Xenopus tropicalis rac1 (Rac family small GTPase 1)

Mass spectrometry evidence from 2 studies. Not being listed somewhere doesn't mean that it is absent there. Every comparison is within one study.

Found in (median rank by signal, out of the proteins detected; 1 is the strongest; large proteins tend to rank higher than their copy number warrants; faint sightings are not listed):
• back skin  no. 590 of 2100 (1 study)
• toe tip  no. 680 of 2300 (1 study)
• embryo  no. 950 of 1900 (1 study)
• toe tip with claw  no. 1200 of 2100 (1 study)

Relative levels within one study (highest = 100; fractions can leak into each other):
• back skin 100, toe tip 69, toe tip with claw 23

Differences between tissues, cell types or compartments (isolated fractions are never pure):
• Xenopus tropicalis; clawed inner toe tips vs back skin: 4.5× lower (n=3)